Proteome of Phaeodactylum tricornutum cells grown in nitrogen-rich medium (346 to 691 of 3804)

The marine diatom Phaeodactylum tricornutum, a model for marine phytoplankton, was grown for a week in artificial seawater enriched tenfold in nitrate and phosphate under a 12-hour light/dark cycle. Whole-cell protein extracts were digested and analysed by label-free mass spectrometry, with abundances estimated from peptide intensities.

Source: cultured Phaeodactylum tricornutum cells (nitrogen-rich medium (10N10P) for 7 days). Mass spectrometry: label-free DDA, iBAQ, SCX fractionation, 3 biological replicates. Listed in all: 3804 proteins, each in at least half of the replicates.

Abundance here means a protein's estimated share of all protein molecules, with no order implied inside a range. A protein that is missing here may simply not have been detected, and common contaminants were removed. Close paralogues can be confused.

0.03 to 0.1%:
Atp-citrate synthase {ECO:0000313 (ACL); Predicted protein {ECO:0000313 (AP1ALPHA); 3-deoxy-7-phosphoheptulonate synthase {ECO:0000313 (AROA); Coatomer subunit beta {ECO:0000256 (COPBETA); 3R-hydroxyacyl- (FABZ_2); Glycine decarboxylase p-protein {ECO:0000313 (GDCP); Gelosin/severin like protein {ECO:0000313 (GEL3); Uroporphyrinogen decarboxylase {ECO:0000256 (HEME_2); Protein fucoxanthin chlorophyll a/c protein {ECO:00003 (LHCR14); Predicted protein {ECO:0000313 (Phatr3_draftJ1023.p1); Predicted protein {ECO:0000313 (Phatr3_draftJ1704.p1); Phatr3_EG00344.p1; Fucoxanthin chlorophyll a/c protein, deviant {ECO:0000313 (Phatr3_EG00416.p1); Phatr3_EG00491.p1; Phatr3_EG01039.p1; Phatr3_EG01852.p1; Phatr3_EG02076.p1; Predicted protein {ECO:0000313 (Phatr3_EG02389.p1); Serine/threonine-protein phosphatase {ECO:0000256 (Phatr3_EG02456.p1); Phatr3_J10209.p1; Predicted protein {ECO:0000313 (Phatr3_J10747.p1); Det3-like protein {ECO:0000313 (Phatr3_J10862.p1); Predicted protein {ECO:0000313 (Phatr3_J11032.p1); Predicted protein {ECO:0000313 (Phatr3_J11313.p1); Predicted protein {ECO:0000313 (Phatr3_J12713.p1); Predicted protein {ECO:0000313 (Phatr3_J12737.p1); Predicted protein {ECO:0000313 (Phatr3_J12762.p1).
Predicted protein {ECO:0000313 (Phatr3_J15844.p1); Peptidyl-prolyl cis-trans isomerase {ECO:0000256 (Phatr3_J18458.p1); Farnesyltranstransferase {ECO:0000313 (Phatr3_J19000.p1); Predicted protein {ECO:0000313 (Phatr3_J20677.p1); Predicted protein {ECO:0000313 (Phatr3_J21030.p1); Predicted protein {ECO:0000313 (Phatr3_J21659.p1); L-galactono-1,4-lactone dehydrogenase {ECO:0000313 (Phatr3_J23292.p1); Predicted protein {ECO:0000313 (Phatr3_J23687.p1); Predicted protein {ECO:0000313 (Phatr3_J26515.p1); Predicted protein {ECO:0000313 (Phatr3_J2819.p1); Predicted protein {ECO:0000313 (Phatr3_J30466.p1); Predicted protein {ECO:0000313 (Phatr3_J30514.p1); Predicted protein {ECO:0000313 (Phatr3_J33768.p1); Predicted protein {ECO:0000313 (Phatr3_J35643.p1); Predicted protein {ECO:0000313 (Phatr3_J36600.p1); Predicted protein {ECO:0000313 (Phatr3_J37667.p1); Predicted protein {ECO:0000313 (Phatr3_J38015.p1); Calreticulin {ECO:0000313 (Phatr3_J41172.p1); Phatr3_J42307.p1; Predicted protein {ECO:0000313 (Phatr3_J42434.p1); Predicted protein {ECO:0000313 (Phatr3_J42442.p1); Predicted protein {ECO:0000313 (Phatr3_J42712.p1); Predicted protein {ECO:0000313 (Phatr3_J44510.p1); 2-isopropylmalate synthase {ECO:0000313 (Phatr3_J44618.p1); Predicted protein {ECO:0000313 (Phatr3_J44651.p1); Predicted protein {ECO:0000313 (Phatr3_J44725.p1); Predicted protein {ECO:0000313 (Phatr3_J44756.p1).
Predicted protein {ECO:0000313 (Phatr3_J46098.p1); Phatr3_J46188.p1; Predicted protein {ECO:0000313 (Phatr3_J46343.p1); Predicted protein {ECO:0000313 (Phatr3_J46347.p1); Predicted protein {ECO:0000313 (Phatr3_J46707.p1); Predicted protein {ECO:0000313 (Phatr3_J46721.p1); Predicted protein {ECO:0000313 (Phatr3_J47152.p1); Predicted protein {ECO:0000313 (Phatr3_J47461.p1); Predicted protein {ECO:0000313 (Phatr3_J47667.p1); Predicted protein {ECO:0000313 (Phatr3_J48573.p1); Predicted protein {ECO:0000313 (Phatr3_J4937.p1); Predicted protein {ECO:0000313 (Phatr3_J49879.p1); Predicted protein {ECO:0000313 (Phatr3_J50525.p1); Acetylornithine aminotransferase {ECO:0000313 (Phatr3_J50577.p1); Triosephosphate isomerase {ECO:0000256 (Phatr3_J50738.p1); Phatr3_J50971.p1; Ornithine cyclodeaminase {ECO:0000313 (Phatr3_J54222.p1); Predicted protein {ECO:0000313 (Phatr3_J54686.p1); Prohibitin-like protein {ECO:0000313 (Phatr3_J54958.p1); 30S ribosomal protein S15 {ECO:0000256 (Phatr3_J7893.p1); Predicted protein {ECO:0000313 (Phatr3_J8720.p1); Predicted protein {ECO:0000313 (Phatr3_J9323.p1); Predicted protein {ECO:0000313 (Phatr3_J9538.p1); Cytochrome b5 (PHATRDRAFT_30770); Phospholipid scramblase {ECO:0000313 (PLS1); Phosphoenolpyruvate carboxykinase {ECO:0000313 (PTPEPCK); Predicted protein {ECO:0000313 (PTRABX1).
Precursor of carboxylase pyruvate carboxylase {ECO:00003 (PYC1); Predicted protein {ECO:0000313 (RAB2); Large ribosomal subunit protein uL14c (rpl14); Large ribosomal subunit protein uL2c (rpl2); Large ribosomal subunit protein uL23c (rpl23); Large ribosomal subunit protein uL3c (rpl3); Large ribosomal subunit protein bL35c (rpl35); Large ribosomal subunit protein uL5c (rpl5); Small ribosomal subunit protein uS14c (rps14); Small ribosomal subunit protein bS16c (rps16); Small ribosomal subunit protein bS6c (rps6); Ligase succinate-coa ligase {ECO:0000313 (SCS-ALPHA); Serine hydroxymethyltransferase {ECO:0000256 (SHMT); UDP-sulfoquinovose synthase, plastid {ECO:0000313 (SQD1); Elongation factor Tu {ECO:0000256 (TUFA); UDP-glucose 6-dehydrogenase {ECO:0000256 (UGDH1); UDP-Glucose-Pyrophosphorylase/Phosphoglucomutase {EC (UGP/PGM); nad11-a gene product (mitochondrion) (YP_005090354.1).

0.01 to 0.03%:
Aspartate aminotransferase {ECO:0000256 (AAT_2); Short chain acyl-coenzyme A dehydrogenase {ECO:0000313 (ACD1); Predicted protein {ECO:0000313 (AP2MU); Predicted protein {ECO:0000313 (AP2SIGMA); Predicted protein {ECO:0000313 (COPBETA2); Predicted protein {ECO:0000313 (CPS-II); Dihydrolipoyl dehydrogenase {ECO:0000256 (DLDH); 3-oxoacyl- (FABFA); Fructose-1,6-bisphosphatase {ECO:0000313 (FBP); Frustulin 3 {ECO:0000313 (FRU3); Fomate-tetrahydrofolate ligase {ECO:0000313 (FTHFS); Glyceraldehyde-3-phosphate dehydrogenase {ECO:0000256 (GAPC4); Synthase of glutamate synthase {ECO:0000313 (GLTD); Ferredoxin-dependent glutamate synthase, fusion of larg (GLTX); Chaperone, dnaj-like protein {ECO:0000313 (HSP40C); Heat shock protein Hsp90 {ECO:0000313 (HSP90); Precursor of desulfurase cysteine desulfurase IscS {ECO (ISCS); Protein fucoxanthin chlorophyll a/c protein {ECO:00003 (LHCF13); Fucoxanthin chlorophyll a/c protein, lhcf type {ECO:0 (LHCF14); Predicted protein {ECO:0000313 (LHCF17); Protein fucoxanthin chl a/c protein {ECO:0000313 (LHCR11); Protein fucoxanthin chlorophyll a/c protein {ECO:0000313 (LHCX1); Nucleoside diphosphate kinase {ECO:0000256 (NDK2); Ornithine aminotransferase {ECO:0000313 (OAT); Pyruvate dehydrogenase E1 component subunit alpha {ECO (PDHA1).
Precursor of dehydrogenase pyruvate dehydrogenase E1 co (PDHB1); Lipoamide dehydrogenase {ECO:0000313 (PDLDH1); Phytoene dehydrogenase {ECO:0000313 (PDS1); Cytochrome c6, cytochrome c553 {ECO:0000313 (PETJ); Phosphoglycerate mutase {ECO:0000313 (PGAM_4); Peroxidase domain-containing protein {ECO:0000313 (Phatr3_draftJ1645.p1); Phatr3_draftJ1828.p1; Predicted protein {ECO:0000313 (Phatr3_draftJ420.p1); Predicted protein {ECO:0000313 (Phatr3_draftJ611.p1); Serine/threonine-protein phosphatase {ECO:0000256 (Phatr3_draftJ800.p1); Phatr3_EG00274.p1; Phatr3_EG00749.p1; Phatr3_EG00931.p1; Phatr3_EG01012.p1; Phatr3_EG01174.p1; Phatr3_EG01286.p1; Phatr3_EG01290.p1; Phatr3_EG01455.p1; Phatr3_EG01802.p1; Phatr3_EG01869.p1; Phatr3_EG02037.p1; Predicted protein {ECO:0000313 (Phatr3_EG02042.p1); Phatr3_EG02148.p1; Predicted protein {ECO:0000313 (Phatr3_EG02167.p1); Predicted protein {ECO:0000313 (Phatr3_EG02180.p1).
Predicted protein {ECO:0000313 (Phatr3_EG02222.p1); L-ascorbate peroxidase {ECO:0000313 (Phatr3_EG02288.p1); Predicted protein {ECO:0000313 (Phatr3_EG02290.p1); Phatr3_EG02298.p1; Predicted protein {ECO:0000313 (Phatr3_EG02405.p1); Predicted protein {ECO:0000313 (Phatr3_EG02527.p1); Ribosomal protein L19 {ECO:0000256 (Phatr3_EG02552.p1); Predicted protein {ECO:0000313 (Phatr3_EG02569.p1); Predicted protein {ECO:0000313 (Phatr3_EG02640.p1); Ribosomal protein L37 {ECO:0000256 (Phatr3_J10196.p1); ATP-dependent Clp protease proteolytic subunit {ECO:0000256 (Phatr3_J10593.p1); Predicted protein {ECO:0000313 (Phatr3_J10757.p1); Predicted protein {ECO:0000313 (Phatr3_J10824.p1); Predicted protein {ECO:0000313 (Phatr3_J11022.p1); Predicted protein {ECO:0000313 (Phatr3_J11235.p1); Predicted protein {ECO:0000313 (Phatr3_J12031.p1); Predicted protein {ECO:0000313 (Phatr3_J12578.p1); Prohibitin-like protein {ECO:0000313 (Phatr3_J12799.p1); Predicted protein {ECO:0000313 (Phatr3_J12989.p1); Glutathione peroxidase {ECO:0000256 (Phatr3_J13005.p1); Predicted protein {ECO:0000313 (Phatr3_J1341.p1); Phatr3_J13587.p1; Predicted protein {ECO:0000313 (Phatr3_J13662.p1); Predicted protein {ECO:0000313 (Phatr3_J14064.p1); Predicted protein {ECO:0000313 (Phatr3_J14374.p1).
Predicted protein {ECO:0000313 (Phatr3_J14696.p1); Predicted protein {ECO:0000313 (Phatr3_J14715.p1); Predicted protein {ECO:0000313 (Phatr3_J14995.p1); Predicted protein {ECO:0000313 (Phatr3_J15852.p1); Predicted protein {ECO:0000313 (Phatr3_J16471.p1); Predicted protein {ECO:0000313 (Phatr3_J16540.p1); Predicted protein {ECO:0000313 (Phatr3_J16786.p1); Predicted protein {ECO:0000313 (Phatr3_J17362.p1); Oxidoreductase {ECO:0000313 (Phatr3_J17487.p1); Predicted protein {ECO:0000313 (Phatr3_J17671.p1); Predicted protein {ECO:0000313 (Phatr3_J17895.p1); Adenylosuccinate lyase {ECO:0000256 (Phatr3_J18087.p1); Predicted protein {ECO:0000313 (Phatr3_J18769.p1); Aspartate--ammonia ligase {ECO:0000313 (Phatr3_J18911.p1); Predicted protein {ECO:0000313 (Phatr3_J19661.p1); Homeobox protein {ECO:0000313 (Phatr3_J20547.p1); Coatomer subunit alpha {ECO:0000256 (Phatr3_J21929.p1); ATPase ASNA1 homolog {ECO:0000256 (Phatr3_J22896.p1); Acetyl-coenzyme A synthetase {ECO:0000256 (Phatr3_J22974.p1); Predicted protein {ECO:0000313 (Phatr3_J23371.p1); Predicted protein {ECO:0000313 (Phatr3_J23429.p1); Phatr3_J23959.p1; Predicted protein {ECO:0000313 (Phatr3_J24069.p1); Predicted protein {ECO:0000313 (Phatr3_J24772.p1); Short-chain dehydrogenase/reductase acting with NAD or NADP as acceptor {E (Phatr3_J25360.p1).
Pyrroline-5-carboxylate reductase {ECO:0000256 (Phatr3_J25379.p1); Adenylosuccinate synthetase {ECO:0000255 (Phatr3_J26256.p1); Predicted protein {ECO:0000313 (Phatr3_J26290.p1); Homoserine dehydrogenase {ECO:0000256 (Phatr3_J26813.p1); Predicted protein {ECO:0000313 (Phatr3_J27282.p1); Predicted protein {ECO:0000313 (Phatr3_J27889.p1); Phatr3_J28794.p1; Importin subunit alpha {ECO:0000256 (Phatr3_J29174.p1); Predicted protein {ECO:0000313 (Phatr3_J29887.p1); Predicted protein {ECO:0000313 (Phatr3_J30315.p1); Phatr3_J30436.p1; Predicted protein {ECO:0000313 (Phatr3_J31322.p1); Predicted protein {ECO:0000313 (Phatr3_J31447.p1); Predicted protein {ECO:0000313 (Phatr3_J31846.p1); Aldehyde dehydrogenase {ECO:0000313 (Phatr3_J31906.p1); Predicted protein {ECO:0000313 (Phatr3_J32237.p1); Predicted protein {ECO:0000313 (Phatr3_J32261.p1); Predicted protein {ECO:0000313 (Phatr3_J32401.p1); Predicted protein {ECO:0000313 (Phatr3_J33844.p1); Predicted protein {ECO:0000313 (Phatr3_J34010.p1); Predicted protein {ECO:0000313 (Phatr3_J34028.p1); Predicted protein {ECO:0000313 (Phatr3_J34120.p1); Predicted protein {ECO:0000313 (Phatr3_J35933.p1); Predicted protein {ECO:0000313 (Phatr3_J35939.p1); Predicted protein {ECO:0000313 (Phatr3_J35949.p1).
Predicted protein {ECO:0000313 (Phatr3_J36913.p1); Predicted protein {ECO:0000313 (Phatr3_J38124.p1); Phatr3_J38175.p1; Predicted protein {ECO:0000313 (Phatr3_J38280.p1); Predicted protein {ECO:0000313 (Phatr3_J38534.p1); Predicted protein {ECO:0000313 (Phatr3_J3969.p1); Predicted protein {ECO:0000313 (Phatr3_J40158.p1); Dihydrolipoamide succinyltransferase {ECO:0000313 (Phatr3_J40430.p1); Predicted protein {ECO:0000313 (Phatr3_J41511.p1); Predicted protein {ECO:0000313 (Phatr3_J41686.p1); Predicted protein {ECO:0000313 (Phatr3_J42051.p1); Phatr3_J42673.p1; Predicted protein {ECO:0000313 (Phatr3_J42774.p1); Predicted protein {ECO:0000313 (Phatr3_J42786.p1); Predicted protein {ECO:0000313 (Phatr3_J42836.p1); Predicted protein {ECO:0000313 (Phatr3_J43041.p1); Predicted protein {ECO:0000313 (Phatr3_J43123.p1); Predicted protein {ECO:0000313 (Phatr3_J43352.p1); Predicted protein {ECO:0000313 (Phatr3_J43356.p1); Predicted protein {ECO:0000313 (Phatr3_J43556.p1); Predicted protein {ECO:0000313 (Phatr3_J43609.p1); Predicted protein {ECO:0000313 (Phatr3_J43657.p1); Predicted protein {ECO:0000313 (Phatr3_J43939.p1); Predicted protein {ECO:0000313 (Phatr3_J43944.p1); Phatr3_J43961.p1.
Predicted protein {ECO:0000313 (Phatr3_J43976.p1); Predicted protein {ECO:0000313 (Phatr3_J44054.p1); Predicted protein {ECO:0000313 (Phatr3_J44343.p1); Predicted protein {ECO:0000313 (Phatr3_J44526.p1); Predicted protein {ECO:0000313 (Phatr3_J44546.p1); Predicted protein {ECO:0000313 (Phatr3_J44596.p1); Predicted protein {ECO:0000313 (Phatr3_J44831.p1); Predicted protein {ECO:0000313 (Phatr3_J44899.p1); Predicted protein {ECO:0000313 (Phatr3_J45120.p1); Predicted protein {ECO:0000313 (Phatr3_J45239.p1); Predicted protein {ECO:0000313 (Phatr3_J45297.p1); Predicted protein {ECO:0000313 (Phatr3_J45335.p1); Nad-dependent epimerase/dehydratase {ECO:0000313 (Phatr3_J45434.p1); Predicted protein {ECO:0000313 (Phatr3_J4550.p1); Predicted protein {ECO:0000313 (Phatr3_J45515.p1); Predicted protein {ECO:0000313 (Phatr3_J45811.p1); Predicted protein {ECO:0000313 (Phatr3_J46612.p1); Predicted protein {ECO:0000313 (Phatr3_J46709.p1); Predicted protein {ECO:0000313 (Phatr3_J46929.p1); Predicted protein {ECO:0000313 (Phatr3_J47006.p1); Predicted protein {ECO:0000313 (Phatr3_J47178.p1); Predicted protein {ECO:0000313 (Phatr3_J47403.p1); Predicted protein {ECO:0000313 (Phatr3_J47590.p1); Predicted protein {ECO:0000313 (Phatr3_J47657.p1); Predicted protein {ECO:0000313 (Phatr3_J47922.p1).
Predicted protein {ECO:0000313 (Phatr3_J47970.p1); Predicted protein {ECO:0000313 (Phatr3_J48087.p1); Predicted protein {ECO:0000313 (Phatr3_J48195.p1); Predicted protein {ECO:0000313 (Phatr3_J48286.p1); Predicted protein {ECO:0000313 (Phatr3_J48507.p1); Homoserine dehydrogenase {ECO:0000256 (Phatr3_J48694.p1); Predicted protein {ECO:0000313 (Phatr3_J48767.p1); Predicted protein {ECO:0000313 (Phatr3_J48909.p1); Predicted protein {ECO:0000313 (Phatr3_J48920.p1); Predicted protein {ECO:0000313 (Phatr3_J48938.p1); 2-hydroxyacid dehydrogenase {ECO:0000313 (Phatr3_J48946.p1); Predicted protein {ECO:0000313 (Phatr3_J49053.p1); Predicted protein {ECO:0000313 (Phatr3_J49056.p1); Predicted protein {ECO:0000313 (Phatr3_J49160.p1); Predicted protein {ECO:0000313 (Phatr3_J49634.p1); Predicted protein {ECO:0000313 (Phatr3_J49710.p1); Predicted protein {ECO:0000313 (Phatr3_J49964.p1); Predicted protein {ECO:0000313 (Phatr3_J50366.p1); Predicted protein {ECO:0000313 (Phatr3_J50437.p1); Predicted protein {ECO:0000313 (Phatr3_J50440.p1); Predicted protein {ECO:0000313 (Phatr3_J50499.p1); Predicted protein {ECO:0000313 (Phatr3_J50545.p1); Predicted protein {ECO:0000313 (Phatr3_J50701.p1); O-acetylhomoserine {ECO:0000313 (Phatr3_J50964.p1); Phatr3_J51245.p1.
Predicted protein {ECO:0000313 (Phatr3_J5145.p1); Cell surface protein {ECO:0000313 (Phatr3_J52498.p1); Proteasome alpha 1 subunit {ECO:0000313 (Phatr3_J53939.p1); Metacaspase {ECO:0000313 (Phatr3_J54873.p1); Lipoprotein, type 6 {ECO:0000313 (Phatr3_J54971.p1); Predicted protein {ECO:0000313 (Phatr3_J55176.p1); Peptidyl-prolyl cis-trans isomerase {ECO:0000256 (Phatr3_J5668.p1); Proteasome subunit alpha type {ECO:0000256 (Phatr3_J5685.p1); Predicted protein {ECO:0000313 (Phatr3_J8269.p1); Predicted protein {ECO:0000313 (Phatr3_J8670.p1); 40S ribosomal protein S12 {ECO:0000256 (Phatr3_J8686.p1); Predicted protein {ECO:0000313 (Phatr3_J9241.p1); Phosphomannomutase {ECO:0000256 (PMM1); Predicted protein {ECO:0000313 (PPDK); Phosphoserine transaminase {ECO:0000313 (PSAT); Putative phosphoenolpyruvate carboxylase {ECO:0000 (PTPEPC1); Predicted protein {ECO:0000313 (PTPEPC2); Predicted protein {ECO:0000313 (RAB18); Predicted protein {ECO:0000313 (RAB1B); Predicted protein {ECO:0000313 (RAB6); Predicted protein {ECO:0000313 (RABX2); Ribulose-phosphate 3-epimerase {ECO:0000256 (RPE); Large ribosomal subunit protein uL11c (rpl11); Large ribosomal subunit protein uL18c (rpl18); Large ribosomal subunit protein bL21c (rpl21).
Large ribosomal subunit protein bL27c (rpl27); Large ribosomal subunit protein uL29c (rpl29); Large ribosomal subunit protein uL6c (rpl6); Regulatory proteasome non-atpase subunit 1 {ECO:0000313 (RPN1); Small ribosomal subunit protein uS10c (rps10); Small ribosomal subunit protein uS3c (rps3); Small ribosomal subunit protein uS9c (rps9); Succinate dehydrogenase flavoprotein {ECO:0000313 (SDH1); Succinate dehydrogenase (SDH2); Protein translocase subunit SecA (secA); Predicted protein {ECO:0000313 (SYTA); TRD3; Violaxanthin deepoxidase {ECO:0000313 (VDE); Predicted protein {ECO:0000313 (VPPIB); Photosystem I assembly protein Ycf4 (ycf4); nad7 gene product (mitochondrion) (YP_005090330.1); nad9-rps14 gene product (mitochondrion) (YP_005090331.1); nad11-b gene product (mitochondrion) (YP_005090355.1); hypothetical protein PhtrCp085 (YP_874442.1); 50S ribosomal protein L13 (YP_874476.1); Zeta-carotene desaturase {ECO:0000313 (ZDS); Zeaxanthin epoxidase {ECO:0000313 (ZEP3).